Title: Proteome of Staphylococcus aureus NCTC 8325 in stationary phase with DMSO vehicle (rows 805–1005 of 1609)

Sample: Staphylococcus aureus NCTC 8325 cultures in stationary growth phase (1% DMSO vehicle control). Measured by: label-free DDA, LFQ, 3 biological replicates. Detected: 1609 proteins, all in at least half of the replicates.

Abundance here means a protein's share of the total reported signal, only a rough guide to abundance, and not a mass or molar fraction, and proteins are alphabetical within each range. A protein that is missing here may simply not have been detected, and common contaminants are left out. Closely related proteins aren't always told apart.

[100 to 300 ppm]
Alanine racemase 1 (alr1)
Type VII secretion system protein EssC (essC)
Type VII secretion system protein EsaG (essG)
3-hydroxyacyl-[acyl-carrier-protein] dehydratase FabZ (fabZ)
DNA ligase (ligA)
Regulatory protein MsrR (msrR)
DNA mismatch repair protein MutS (mutS)
Glucosamine-6-phosphate deaminase (nagB)
Putative N-acetylmannosamine-6-phosphate 2-epimerase (nanE)
Nickel-binding protein NikA (nikA)
Endonuclease III (nth)
Pyridoxal 5'-phosphate synthase subunit PdxT (pdxT)
N5-carboxyaminoimidazole ribonucleotide synthase (purK)
Phosphoribosylformylglycinamidine synthase subunit PurL (purL)
Phosphoribosylformylglycinamidine synthase subunit PurQ (purQ)
Ribosome maturation factor RimM (rimM)
Probable dual-specificity RNA methyltransferase RlmN (rlmN)
Ribonuclease 3 (rnc)
Ribonuclease R (rnr)
Ribulose-phosphate 3-epimerase (rpe)
Small ribosomal subunit biogenesis GTPase RsgA (rsgA)
Histidine protein kinase SaeS (saeS)
Replicative DNA helicase (SAOUHSC_00018)
AAA_12 domain-containing protein (SAOUHSC_00049)
Sce7725 family protein (SAOUHSC_00164)
Uncharacterized protein (SAOUHSC_00244)
PTS EIIB type-2 domain-containing protein (SAOUHSC_00311)
NDxxF motif lipoprotein (SAOUHSC_00362)
RidA family protein (SAOUHSC_00468)
dNK domain-containing protein (SAOUHSC_00539)
SIS domain protein (SAOUHSC_00554)
LXG domain-containing protein (SAOUHSC_00584)
HTH lysR-type domain-containing protein (SAOUHSC_00679)
Uncharacterized protein (SAOUHSC_00806)
Probable nitronate monooxygenase (SAOUHSC_00855)
4HBT domain-containing protein (SAOUHSC_00881)
S1 motif domain-containing protein (SAOUHSC_00892)
Succinate dehydrogenase cytochrome b-558 subunit, putative (SAOUHSC_01103)
YfcC family protein (SAOUHSC_01130)
3-dmu-9_3-mt domain-containing protein (SAOUHSC_01174)
16S rRNA (cytosine(967)-C(5))-methyltransferase (SAOUHSC_01184)
HTH gntR-type domain-containing protein (SAOUHSC_01254)
Threonine synthase (SAOUHSC_01321)
4HBT domain-containing protein (SAOUHSC_01348)
Probable CtpA-like serine protease (SAOUHSC_01427)
Heptaprenyl diphosphate syntase component II, putative (SAOUHSC_01486)
Heptaprenyl pyrophosphate synthase subunit A (SAOUHSC_01488)
Dihydrolipoyl dehydrogenase (SAOUHSC_01614)
CBS domain protein (SAOUHSC_01665)
YqeG family HAD IIIA-type phosphatase (SAOUHSC_01701)
Acetyl-CoA carboxylase, biotin carboxylase, putative (SAOUHSC_01709)
Cell shape-determining protein MreC (SAOUHSC_01759)
DNA-3-methyladenine glycosylase I (SAOUHSC_01768)
Primosomal protein DnaI (SAOUHSC_01791)
Two-component response regulator, putative (SAOUHSC_01800)
Type I restriction-modification enzyme, S subunit, EcoA family, putative (SAOUHSC_01932)
DUF1828 domain-containing protein (SAOUHSC_01957)
HD domain-containing protein (SAOUHSC_01973)
Hydroxyacid dehydrogenase (SAOUHSC_01998)
Uncharacterized protein SAOUHSC_02013 (SAOUHSC_02013)
Conserved hypothetical phage protein (SAOUHSC_02016)
Phage repressor protein, putative (SAOUHSC_02084)
Peptidase C45 hydrolase domain-containing protein (SAOUHSC_02146)
MutS domain V protein (SAOUHSC_02276)
YdbS-like PH domain-containing protein (SAOUHSC_02308)
UPF0340 protein SAOUHSC_02355 (SAOUHSC_02355)
N-acetyltransferase domain-containing protein (SAOUHSC_02370)
NAD(P)-bd_dom domain-containing protein (SAOUHSC_02387)
ABC transporter, ATP-binding protein, putative (SAOUHSC_02397)
Mannitol-specific phosphotransferase enzyme IIA component (SAOUHSC_02402)
YbbR-like domain-containing protein (SAOUHSC_02406)
HAD family hydrolase (SAOUHSC_02594)
ABC transporter domain-containing protein (SAOUHSC_02619)
Formate/nitrite transporter, putative (SAOUHSC_02687)
ZinT domain-containing protein (SAOUHSC_02690)
Pyruvate oxidase, putative (SAOUHSC_02849)
NmrA domain-containing protein (SAOUHSC_02895)
Serine protease SplD (splD)
DNA topoisomerase 1 (topA)
tRNA (guanine-N(1)-)-methyltransferase (trmD)

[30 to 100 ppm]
Adenine phosphoribosyltransferase (apt)
3-phosphoshikimate 1-carboxyvinyltransferase (aroA)
Chorismate synthase (aroC)
FMN-dependent NADH:quinone oxidoreductase (azoR)
Phosphopantetheine adenylyltransferase (coaD)
Type II pantothenate kinase (coaW)
Transcriptional regulator CtsR (ctsR)
Diadenylate cyclase (dacA)
Cell division protein DivIB (divIB)
D-alanyl carrier protein (dltC)
Transcription factor FapR (fapR)
Heme oxygenase (staphylobilin-producing) 2 (isdI)
Tagatose 1,6-diphosphate aldolase (lacD)
Antiholin-like protein LrgA (lrgA)
Diaminopimelate decarboxylase (lysA)
Protein-arginine kinase activator protein (mcsA)
Monofunctional glycosyltransferase (mgt)
tRNA modification GTPase MnmE (mnmE)
Mini-ribonuclease 3 (mrnC)
Glutamate racemase (murI)
N-acetylneuraminate lyase (nanA)
NADPH-dependent oxidoreductase (nfrA)
Transcription antitermination protein NusB (nusB)
Pantothenate synthetase (panC)
Pseudouridine-5-phosphate glycosidase (psuG)
Phosphoribosylamine--glycine ligase (purD)
Amidophosphoribosyltransferase (purF)
Aspartate carbamoyltransferase catalytic subunit (pyrB)
Conserved hypothetical phage protein (Q2FX21)
HTH lysR-type domain-containing protein (SAOUHSC_00044)
Capsular polysaccharide biosynthesis protein Cap5I, putative (SAOUHSC_00122)
IU_nuc_hydro domain-containing protein (SAOUHSC_00211)
Uncharacterized protein (SAOUHSC_00253)
ROK family protein (SAOUHSC_00296)
HTH marR-type domain-containing protein (SAOUHSC_00314)
Ribosomal-protein-serine acetyltransferase, putative (SAOUHSC_00324)
Uncharacterized protein (SAOUHSC_00370)
MpsC domain-containing protein (SAOUHSC_00414)
Uncharacterized protein (SAOUHSC_00462)
NYN domain-containing protein (SAOUHSC_00514)
MTS domain-containing protein (SAOUHSC_00523)
Haloacid dehalogenase-like hydrolase, putative (SAOUHSC_00538)
DUF1806 family protein (SAOUHSC_00551)
DUF2179 domain-containing protein (SAOUHSC_00651)
Cytokinin riboside 5-monophosphate phosphoribohydrolase (SAOUHSC_00688)
Deoxyribodipyrimidine photolyase, putative (SAOUHSC_00699)
DoxX family protein (SAOUHSC_00716)
Fe/B12 periplasmic-binding domain-containing protein (SAOUHSC_00749)
Uncharacterized membrane protein SAOUHSC_00760 (SAOUHSC_00760)
Oligopeptide ABC transporter, substrate-binding protein, putative (SAOUHSC_00927)
Serine protease HtrA-like (SAOUHSC_00958)
Uncharacterized protein SAOUHSC_00996 (SAOUHSC_00996)
Uncharacterized protein SAOUHSC_00997 (SAOUHSC_00997)
DUF4064 domain-containing protein (SAOUHSC_01050)
SCP-like extracellular protein (SAOUHSC_01069)
Uncharacterized protein (SAOUHSC_01074)
DNA polymerase beta (SAOUHSC_01098)
Uncharacterized protein (SAOUHSC_01119)
Peptidase_M16_C domain-containing protein (SAOUHSC_01255)
DUF3388 domain-containing protein (SAOUHSC_01258)
2-oxoacid:ferredoxin oxidoreductase subunit beta (SAOUHSC_01267)
Glycerol uptake operon antiterminator regulatory protein (SAOUHSC_01274)
DNA-binding protein (SAOUHSC_01292)
53EXOc domain-containing protein (SAOUHSC_01454)
Dynamin N-terminal domain-containing protein (SAOUHSC_01455)
DnaB_2 domain-containing protein (SAOUHSC_01470)
Conserved hypothetical phage protein (SAOUHSC_01577)
Bacilliredoxin SAOUHSC_01610 (SAOUHSC_01610)
Geranyltranstransferase, putative (SAOUHSC_01618)
Lipoprotein (SAOUHSC_01627)
Acetyl-CoA carboxylase, biotin carboxyl carrier protein, putative (SAOUHSC_01710)
Putative pre-16S rRNA nuclease (SAOUHSC_01720)
Uncharacterized protein (SAOUHSC_01729)
UPF0337 protein SAOUHSC_01730 (SAOUHSC_01730)
AAA domain-containing protein (SAOUHSC_01734)
Single-stranded-DNA-specific exonuclease RecJ (SAOUHSC_01744)
Folylpolyglutamate synthase/dihydrofolate synthase, putative (SAOUHSC_01766)
Rhodanese domain-containing protein (SAOUHSC_01874)
UPF0316 protein SAOUHSC_02131 (SAOUHSC_02131)
HTH gntR-type domain-containing protein (SAOUHSC_02155)
Probable succinyl-diaminopimelate desuccinylase (SAOUHSC_02244)
Class I SAM-dependent methyltransferase (SAOUHSC_02245)
Accessory gene regulator protein C (SAOUHSC_02264)
Fructokinase, putative (SAOUHSC_02267)
HTH hxlR-type domain-containing protein (SAOUHSC_02364)
DUF2529 domain-containing protein (SAOUHSC_02367)
Zinc-type alcohol dehydrogenase-like protein (SAOUHSC_02445)
Aldo_ket_red domain-containing protein (SAOUHSC_02460)
DNA repair/chromosome segregation ATPase (SAOUHSC_02523)
IU_nuc_hydro domain-containing protein (SAOUHSC_02553)
Acyl-CoA_dh_2 domain-containing protein (SAOUHSC_02555)
Abhydrolase_3 domain-containing protein (SAOUHSC_02627)
Biotin_lipoyl_2 domain-containing protein (SAOUHSC_02630)
CDP-glycerol glycerophosphotransferase family protein (SAOUHSC_02649)
N-acetyltransferase domain-containing protein (SAOUHSC_02651)
DUF3139 domain-containing protein (SAOUHSC_02668)
Nitrate reductase, beta subunit (SAOUHSC_02680)
Nitrate reductase (quinone) (SAOUHSC_02681)
DUF1801 domain-containing protein (SAOUHSC_02747)
Glutamate synthase alpha subunit, putative (SAOUHSC_02760)
Gluconate kinase (SAOUHSC_02808)
L-serine deaminase (SAOUHSC_02840)
PepX_C domain-containing protein (SAOUHSC_02915)
Alpha-acetolactate decarboxylase (SAOUHSC_02921)
Mannitol-specific phosphotransferase enzyme IIA component (SAOUHSC_02975)
Phage infection protein, putative (SAOUHSC_02978)
N-acetylmuramoyl-L-alanine amidase domain-containing protein SAOUHSC_02979 (SAOUHSC_02979)
Flavin_Reduct domain-containing protein (SAOUHSC_02991)
ParB domain-containing protein (SAOUHSC_03049)
HTH-type transcriptional regulator SarX (sarX)
Protein translocase subunit SecE (secE)
D-ornithine--citrate ligase (sfnaD)
N-acetylmuramoyl-L-alanine amidase sle1 (sle1)
Chromosome partition protein Smc (smc)
SsrA-binding protein (smpB)
Glycerol-3-phosphate cytidylyltransferase (tarD)
Teichoic acid glycerol-phosphate transferase (tarF)
Thymidylate kinase (tmk)
tRNA N6-adenosine threonylcarbamoyltransferase (tsaD)
Sensor protein kinase WalK (walK)
Membrane protein insertase YidC (yidC)